**Marginal zinc deficiency with DEHP exposure and steroids in the brain of female fetal rats**

Pregnant Sprague-Dawley rats were fed a marginally zinc-deficient diet and exposed to the plasticizer di(2-ethylhexyl) phthalate (DEHP). Brains of their female fetuses were compared with those from dams fed a control diet without DEHP. Because diet and DEHP exposure both differ, any change cannot be assigned to either factor alone. DEHP is metabolised to mono(2-ethylhexyl) phthalate (MEHP).

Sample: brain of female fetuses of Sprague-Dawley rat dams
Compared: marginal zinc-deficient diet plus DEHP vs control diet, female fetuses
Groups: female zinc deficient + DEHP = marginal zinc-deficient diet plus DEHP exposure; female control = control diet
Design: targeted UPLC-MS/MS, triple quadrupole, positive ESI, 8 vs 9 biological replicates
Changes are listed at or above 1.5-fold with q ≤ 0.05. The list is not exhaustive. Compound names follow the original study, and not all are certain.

Of 14 compounds compared, 1 was higher and none lower in “female zinc deficient + DEHP” than in “female control”.

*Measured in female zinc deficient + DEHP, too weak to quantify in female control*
Mono(2-ethylhexyl) phthalate: 8/8 replicates.

MEHP, the primary metabolite of DEHP, was found in brains of fetuses from exposed dams and was not detected in controls.